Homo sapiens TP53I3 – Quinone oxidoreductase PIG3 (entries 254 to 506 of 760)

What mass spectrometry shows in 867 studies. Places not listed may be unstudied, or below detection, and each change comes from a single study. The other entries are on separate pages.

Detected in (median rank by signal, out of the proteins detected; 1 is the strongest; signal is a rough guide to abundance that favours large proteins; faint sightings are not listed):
- gingival fibroblasts (Homo sapiens with Human alphaherpesvirus 1) [rank 1900 of 5200 (1 study)]
- pericytes (Homo sapiens with Human immunodeficiency virus 1 with Severe acute respiratory syndrome coronavirus 2) [rank 2100 of 6500 (1 study)]
- trophectoderm stem cells [rank 1500 of 3000 (1 study)]
- kidney cortex [rank 1800 of 4600 (2 studies, 1600 to 2000)]
- LPS141 cells [rank 2200 of 6600 (1 study)]
- vertebra [rank 2000 of 5700 (1 study)]
- neurons [rank 2000 of 5800 (1 study)]
- BJ-5ta cells [rank 2100 of 6400 (1 study)]
- drain fluid [rank 1000 of 1500 (1 study)]
- limbal epithelial stem cells [rank 1700 of 4100 (1 study)]
- cardiac organoids [rank 1900 of 5200 (2 studies, 1700 to 2200)]
- air-liquid interface bronchial epithelial cultures (Homo sapiens with Rhinovirus C) [rank 1200 of 1900 (1 study)]
- lung tumor [rank 2000 of 5700 (4 studies, 1600 to 2200)]
- HPAF-II cells [rank 1200 of 1900 (1 study)]
- NCI-H1650 cells [rank 1600 of 3300 (1 study)]
- iPSC-derived dopaminergic neurons [rank 2600 of 8800 (1 study)]
- fibroblasts (Homo sapiens with Murine respirovirus) [rank 2300 of 7300 (1 study)]
- iPSC-derived cortical neurons [rank 2000 of 5500 (2 studies, 1700 to 2400)]
- hepatocyte spheroids [rank 1500 of 3100 (1 study)]
- adrenal gland [rank 2300 of 6900 (2 studies, 2200 to 2400)]
- NCI-H1975 cells [rank 2000 of 5500 (2 studies, 1100 to 3000)]
- decidua [rank 1200 of 1900 (1 study)]
- colon mucosa [rank 1800 of 4200 (3 studies, 1700 to 1900)]
- 2102Ep cells [rank 1600 of 3200 (1 study)]
- dermal microvascular endothelial cells [rank 2300 of 6700 (2 studies, 1900 to 2700)]
- glioma stem cells [rank 2600 of 8500 (2 studies, 2500 to 2600)]
- embryoid bodies [rank 2400 of 7200 (1 study)]
- CHLA-266 cells [rank 1500 of 2700 (1 study)]
- BT-474 cells [rank 2500 of 8000 (2 studies, 2400 to 2500)]
- induced pluripotent stem cells [rank 2500 of 7800 (12 studies, middle half 2400 to 3200)]
- C3A cells [rank 1700 of 3400 (1 study)]
- MRC-5 cells [rank 1900 of 4700 (2 studies, 1500 to 2400)]
- SK-OV-3 cells [rank 2000 of 4800 (3 studies, 1300 to 2700)]
- embryonic stem cells [rank 2500 of 8100 (4 studies, 1600 to 3200)]
- H292 cells [rank 1200 of 1700 (1 study)]
- left ventricle myocardium [rank 1500 of 2700 (1 study)]
- iPSC-derived cardiomyocyte differentiation culture [rank 1900 of 4400 (1 study)]
- liver sinusoidal endothelial cells [rank 2400 of 6800 (1 study)]
- kidney organoids [rank 1800 of 3800 (2 studies, 1400 to 2200)]
- pancreatic tumor epithelium [rank 1600 of 3200 (1 study)]
- thrombus [rank 1400 of 2300 (1 study)]
- cancer cell lines [rank 2400 of 6900 (2 studies, 1600 to 3200)]
- SK-N-BE(2)-C cells [rank 2000 of 4700 (1 study)]
- pancreatic stellate cells [rank 1900 of 4200 (1 study)]
- pancreatic cancer cells [rank 2400 of 7000 (2 studies, 2300 to 2500)]
- ovarian carcinoma [rank 1900 of 4400 (1 study)]
- HMC3 cells [rank 2600 of 8100 (2 studies, 2100 to 3100)]
- glioblastoma cells [rank 2400 of 6800 (4 studies, 1200 to 3100)]
- OVCAR-8 cells [rank 2300 of 6300 (2 studies, 850 to 3800)]
- MCF7 and T47D cells [rank 2500 of 7400 (1 study)]
- BJ fibroblasts [rank 1400 of 2500 (1 study)]
- breast [rank 2400 of 6600 (2 studies, 2000 to 2700)]
- RD cells (Homo sapiens with Enterovirus A71) [rank 1500 of 2600 (1 study)]
- blood neutrophils [rank 1800 of 4000 (7 studies, 1100 to 2400)]
- liver metastasis [rank 2400 of 7000 (1 study)]
- OV81.2 cells [rank 2500 of 7200 (1 study)]
- neural stem cell spheroids [rank 1500 of 2600 (1 study)]
- HT-1080 cells [rank 2100 of 5000 (5 studies, 1100 to 4500)]
- Burkitt lymphoma tumor [rank 2100 of 4900 (1 study)]
- SW620 cells [rank 2400 of 6700 (4 studies, 2300 to 3200)]
- PSN1 cells [rank 2800 of 8900 (1 study)]
- iPSC-derived microglia [rank 2400 of 6500 (3 studies, 400 to 3600)]
- melanoma [rank 2500 of 7300 (3 studies, 2300 to 3800)]
- AML blasts [rank 2300 of 5800 (2 studies, 1300 to 3200)]
- stratum corneum [rank 1800 of 3500 (1 study)]
- placenta barrier model [rank 2500 of 7000 (1 study)]
- LNCaP AI cells [rank 2500 of 6700 (1 study)]
- NCI-H1568 cells [rank 2600 of 7200 (1 study)]
- iPSC-derived podocytes [rank 1800 of 3400 (1 study)]
- cortical organoids [rank 2100 of 4800 (3 studies, 1500 to 2600)]
- NT2-D1 cells [rank 2100 of 4800 (1 study)]
- AC16 cells (Homo sapiens with Severe acute respiratory syndrome coronavirus 2) [rank 2000 of 4400 (1 study)]
- H1792 cells [rank 1700 of 2900 (1 study)]
- HFF-1 cells (Homo sapiens with Human betaherpesvirus 5) [rank 2200 of 5100 (1 study)]
- craniopharyngioma [rank 2200 of 5300 (1 study)]
- alveolar type 2 epithelial cells [rank 1600 of 2600 (1 study)]
- right atrium [rank 2200 of 5200 (2 studies, 2100 to 2300)]
- colorectal adenoma [rank 2200 of 5200 (2 studies, 1900 to 2600)]
- Tig120 fibroblasts [rank 1800 of 3500 (1 study)]
- AsPC-1 cells [rank 2000 of 4000 (3 studies, 1500 to 2100)]
- heart left ventricle [rank 2300 of 5500 (3 studies, 2100 to 2700)]
- Panc-1 cells [rank 2500 of 6200 (6 studies, 990 to 2900)]
- pancreatic β-like cell spheroids [rank 1500 of 2400 (1 study)]
- kidney tubules [rank 2200 of 5000 (1 study)]
- nasal epithelium ALI culture (Homo sapiens with Severe acute respiratory syndrome coronavirus 2) [rank 2100 of 4300 (1 study)]
- left ventricle [rank 2200 of 5000 (5 studies, 1500 to 2500)]
- adipose-derived stem cells [rank 1700 of 3100 (1 study)]
- leukemic stem/progenitor cells [rank 2800 of 7800 (1 study)]
- OE19 cells [rank 1800 of 3200 (1 study)]
- nasal epithelium ALI culture [rank 2100 of 4300 (1 study)]
- Huh7 cells (Homo sapiens with Severe acute respiratory syndrome coronavirus 2) [rank 2400 of 5900 (2 studies, 450 to 4400)]
- intestine [rank 1500 of 2200 (1 study)]
- MDA-MB-468 cells [rank 3300 of 11000 (1 study)]
- valve interstitial cells [rank 2800 of 7600 (1 study)]
- platelets [rank 1900 of 3800 (2 studies, 1800 to 2100)]
- BT-549 cells [rank 2700 of 7000 (3 studies, 980 to 5100)]
- T24 cells [rank 2800 of 7700 (2 studies, 2100 to 3500)]
- HBEC3-KT cells [rank 2200 of 4600 (1 study)]
- esophageal epithelium [rank 1600 of 2500 (1 study)]
- LGG275 astrocytoma cells [rank 2400 of 5300 (1 study)]
- MDA-MB-231 cells [rank 2500 of 5900 (11 studies, middle half 2000 to 3600)]
- H226 cells [rank 1800 of 3100 (1 study)]
- left atrium [rank 2400 of 5300 (1 study)]
- circulating osteoprogenitor cells [rank 1700 of 2900 (1 study)]
- H4 neuroglioma cells [rank 1900 of 3500 (1 study)]
- peripheral blood leukocytes [rank 2100 of 4100 (1 study)]
- A375R cells [rank 2500 of 5600 (1 study)]
- ileum [rank 2000 of 3500 (1 study)]
- HPNE cells [rank 2300 of 4900 (1 study)]
- neutrophils [rank 1800 of 3100 (4 studies, 1500 to 2100)]
- UPMM2 cells [rank 1800 of 3000 (1 study)]
- pleura [rank 2500 of 5500 (1 study)]
- AC16 cells [rank 2700 of 6500 (2 studies, 2400 to 3000)]
- stem cell-derived cerebral organoids [rank 2500 of 5600 (1 study)]
- carotid atherosclerotic plaque [rank 2200 of 4400 (1 study)]
- myocardium [rank 2600 of 6000 (1 study)]
- RKO cells [rank 2700 of 6500 (6 studies, 820 to 4300)]
- SK-MEL-147 cells [rank 3000 of 8000 (1 study)]
- exocrine pancreas parenchyma [rank 1700 of 2500 (1 study)]
- MCF-7 cells [rank 2900 of 7300 (12 studies, middle half 2200 to 3500)]
- hESC-derived organoids [rank 2900 of 7200 (1 study)]
- OVSAHO cells [rank 2400 of 5000 (1 study)]
- SNU-C5 cells (Homo sapiens with Escherichia coli) [rank 3200 of 9100 (1 study)]
- PL45 cells [rank 1700 of 2500 (1 study)]
- NBL-S cells [rank 2100 of 3900 (1 study)]
- iPSC-derived macrophages [rank 2500 of 5300 (3 studies, 1400 to 3000)]
- glioblastoma tumor [rank 1900 of 3100 (1 study)]
- DKFZ-BT66 cells [rank 2600 of 5700 (1 study)]
- HFFF-TERT fibroblasts [rank 2900 of 6900 (2 studies, 2400 to 3300)]
- RPTEC/TERT1 cells [rank 2200 of 4000 (1 study)]
- SNU-C5 cells [rank 3100 of 8000 (1 study)]
- HT-29 cells [rank 3300 of 9100 (3 studies, 3000 to 5000)]
- SU.86.86 cells [rank 3100 of 7900 (1 study)]
- SW48 cells [rank 2000 of 3400 (1 study)]
- bone marrow stromal stem cells [rank 2100 of 3700 (1 study)]
- Kasumi-1 cells [rank 2300 of 4500 (1 study)]
- breast tumor [rank 2300 of 4500 (4 studies, 1900 to 3100)]
- pelvis bone marrow [rank 2600 of 5500 (1 study)]
- heart [rank 2100 of 3500 (4 studies, 930 to 2500)]
- SaOS-2 cells [rank 2600 of 5400 (2 studies)]
- skeletal muscle [rank 2000 of 3200 (3 studies, 880 to 2200)]
- 1BR3-hTERT cells [rank 3100 of 7400 (1 study)]
- KM12C cells [rank 3000 of 6800 (1 study)]
- Huh7 cells [rank 3100 of 7500 (8 studies, middle half 2800 to 4100)]
- fibroblasts (Homo sapiens with Human betaherpesvirus 5) [rank 3000 of 6900 (1 study)]
- bladder cancer cell lines [rank 2600 of 4900 (1 study)]
- BT-20 cells [rank 3300 of 8100 (1 study)]
- HFFF-TERT fibroblasts (Homo sapiens with Vaccinia virus) [rank 3100 of 6900 (2 studies, 2700 to 3400)]
- H9 embryonic stem cells [rank 2500 of 4600 (1 study)]
- chronic lymphocytic leukemia cells [rank 2300 of 3800 (3 studies, 1500 to 2600)]
- liver [rank 2700 of 5200 (10 studies, middle half 2500 to 3200)]
- hippocampal graft (Homo sapiens with Mus musculus) [rank 3300 of 7600 (1 study)]
- blood platelets [rank 2400 of 4100 (1 study)]
- retinal pigment epithelium [rank 3200 of 7100 (1 study)]
- iPSC-derived neural cells [rank 3400 of 8300 (1 study)]
- UM-UC-3 cells [rank 2700 of 5200 (1 study)]
- HPAC cells [rank 3000 of 6100 (1 study)]
- skull bone marrow [rank 2500 of 4300 (1 study)]
- HFF-1 cells (Homo sapiens with Monkeypox virus) [rank 2100 of 3000 (1 study)]
- MO3.13 cells [rank 2200 of 3200 (1 study)]
- mobilized peripheral blood CD34+ cells [rank 3500 of 8300 (1 study)]
- temporal artery [rank 2500 of 4200 (1 study)]
- KURAMOCHI cells [rank 2700 of 5100 (1 study)]
- DLD-1 cells [rank 2900 of 5600 (6 studies, 2100 to 5200)]
- LX-2 cells [rank 3300 of 7300 (2 studies, 2200 to 4500)]
- nasal mucosa [rank 2400 of 4000 (1 study)]
- U-87 MG cells [rank 3400 of 7900 (2 studies, 3300 to 3600)]
- SW1463 cells [rank 3600 of 8600 (1 study)]
- gastric cancer cell lines [rank 3400 of 7500 (1 study)]
- cerebral cortex [rank 2900 of 5600 (3 studies, 2600 to 3300)]
- MelJuSo cells [rank 2800 of 5000 (2 studies, 2200 to 3400)]
- SNU-423 cells [rank 3200 of 6600 (1 study)]
- intestinal epithelial cell monolayers [rank 2900 of 5500 (1 study)]
- SKOV3-IP1 cells [rank 3100 of 6300 (1 study)]
- Caco-2 cells [rank 2900 of 5200 (5 studies, 1300 to 3600)]
- brain [rank 2800 of 5100 (3 studies, 2500 to 3000)]
- honeycomb cyst airway [rank 2400 of 3500 (1 study)]
- HFFF-TERT fibroblasts (Homo sapiens with human cytomegalovirus) [rank 3000 of 5800 (1 study)]
- proximal tubular epithelial cells [rank 3200 of 6400 (1 study)]
- colon cancer cells [rank 3100 of 6100 (1 study)]
- Caco-2 cells (Homo sapiens with Severe acute respiratory syndrome coronavirus 2) [rank 2900 of 4900 (3 studies, 1900 to 3100)]
- N/TERT-1 keratinocytes [rank 3400 of 6900 (1 study)]
- SW480 cells [rank 3500 of 7400 (6 studies, 2100 to 4000)]
- KM12 cells [rank 3000 of 5500 (2 studies, 2600 to 3500)]
- HEK293T cells [rank 3500 of 7400 (12 studies, middle half 2500 to 3900)]
- THP-1 macrophages [rank 2900 of 4900 (1 study)]
- synovial membrane [rank 3400 of 7000 (1 study)]
- THP-1 cells [rank 3100 of 5800 (2 studies, 3000 to 3300)]
- PNT1A cells [rank 3000 of 5300 (1 study)]
- SK-HEP-1 cells [rank 2500 of 3600 (1 study)]
- SCaBER cells [rank 3000 of 5400 (1 study)]
- prostate cancer organoids [rank 3500 of 7100 (1 study)]
- Calu-3 cells (Homo sapiens with Severe acute respiratory syndrome coronavirus 2) [rank 3600 of 7400 (4 studies, 2100 to 3700)]
- HEK293 cells [rank 3500 of 7100 (11 studies, middle half 3100 to 4300)]
- urinary bladder [rank 2800 of 4600 (1 study)]
- GP2d cells [rank 3300 of 6200 (1 study)]
- ChiPS4 cells [rank 2600 of 3900 (1 study)]
- Hep3B2.1-7 cells [rank 3400 of 6600 (1 study)]
- TIG-3 cells [rank 3500 of 6700 (1 study)]
- brainstem [rank 2700 of 4000 (1 study)]
- IGROV1 cells [rank 3100 of 5200 (1 study)]
- pluripotent stem cell-derived neurons [rank 2700 of 4100 (1 study)]
- MD55A3 cells [rank 3800 of 7700 (1 study)]
- HCT116 cells [rank 3500 of 6700 (16 studies, middle half 2800 to 4400)]
- tumor pericytes [rank 3200 of 5600 (1 study)]
- CD34+ hematopoietic stem/progenitor cells [rank 3600 of 7000 (1 study)]
- PEO1 cells [rank 3500 of 6300 (1 study)]
- Calu-3 cells [rank 3800 of 7400 (2 studies, 3400 to 4200)]
- brain organoids (Homo sapiens with Oropouche virus) [rank 3200 of 5200 (1 study)]
- patient-derived glioblastoma cells [rank 2800 of 4100 (1 study)]
- U251 cells [rank 3600 of 6600 (2 studies, 3500 to 3700)]
- jejunal enteroids [rank 3600 of 6700 (1 study)]
- HaCaT cells (Homo sapiens with Human alphaherpesvirus 1) [rank 3600 of 6600 (1 study)]
- oral squamous cell carcinoma [rank 3000 of 4600 (1 study)]
- HCT-15 cells [rank 3300 of 5400 (1 study)]
- Jurkat cells [rank 3900 of 7500 (7 studies, 810 to 5100)]
- BLM cells [rank 4000 of 7700 (1 study)]
- LNCaP cells [rank 4000 of 7700 (2 studies, 1900 to 6100)]
- Huh7 cells (Homo sapiens with MERS coronavirus) [rank 3800 of 6900 (1 study)]
- SUM159PT cells [rank 3400 of 5600 (4 studies, 1700 to 4500)]
- peripheral blood mononuclear cells [rank 3600 of 6300 (3 studies, 2900 to 4000)]
- SK-MEL-2 cells [rank 3700 of 6600 (1 study)]
- K562 cells [rank 3500 of 5800 (3 studies, 3200 to 3800)]
- head and neck squamous cell carcinoma tumor [rank 4400 of 9200 (1 study)]
- Ewing sarcoma xenograft tumors (Homo sapiens with Mus musculus) [rank 3400 of 5600 (1 study)]
- LS174T cells [rank 3600 of 6000 (1 study)]
- KM12SM cells [rank 3800 of 6700 (1 study)]
- iPSC-derived retinal pigment epithelium [rank 4100 of 7600 (1 study)]
- 293T cells [rank 4100 of 7600 (1 study)]
- primary hepatocytes [rank 3400 of 5400 (2 studies, 3200 to 3700)]
- HaCaT cells [rank 4200 of 8100 (2 studies, 3800 to 4700)]
- 293T cells (Homo sapiens with Severe acute respiratory syndrome coronavirus 2) [rank 4100 of 7600 (1 study)]
- RCC4 cells [rank 3800 of 6300 (1 study)]
- HAP1 cells [rank 4100 of 7400 (6 studies, 2800 to 4800)]
- K029A cells [rank 3700 of 6300 (1 study)]
- HL-60 cells [rank 3700 of 5900 (1 study)]
- articular chondrocytes [rank 4100 of 7200 (1 study)]
- trophectoderm-like cells [rank 4600 of 8600 (1 study)]
- LM3 cells [rank 3600 of 5300 (1 study)]
- lymphoma cell lines [rank 4700 of 9100 (1 study)]
- MM.1S cells [rank 4100 of 6900 (2 studies, 3600 to 4700)]
- LS180 cells [rank 5200 of 11000 (1 study)]
- vertebra bone marrow [rank 3700 of 5400 (1 study)]
- iPSC-derived cardiac cells [rank 4200 of 6800 (1 study)]
- Merkel cell carcinoma xenograft tumor (Homo sapiens with Mus musculus) [rank 5200 of 11000 (1 study)]
- aortic smooth muscle cells [rank 3700 of 5300 (1 study)]
- MEL202 R625G-DEG cells [rank 4500 of 7900 (1 study)]
- prefrontal cortex [rank 4700 of 8500 (1 study)]
- COR-L24 cells [rank 4700 of 8500 (1 study)]
- MV4-11 cells [rank 4400 of 7400 (3 studies, 3300 to 5100)]
- NCI-H660 cells [rank 5000 of 9500 (1 study)]
- HUVEC-CS cells [rank 4000 of 5900 (1 study)]
- SD-1 cells [rank 3900 of 5700 (1 study)]